pacc-1 (pH-response transcription factor pacc-1), Neurospora crassa

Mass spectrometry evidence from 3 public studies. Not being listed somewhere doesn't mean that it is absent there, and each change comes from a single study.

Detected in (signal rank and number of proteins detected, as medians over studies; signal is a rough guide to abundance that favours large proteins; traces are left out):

* cultured cells [rank 1300 of 3200 (2 studies, 1000 to 1500)]
* conidia [rank 1600 of 3600 (1 study)]
* mycelium [rank 2100 of 3600 (1 study)]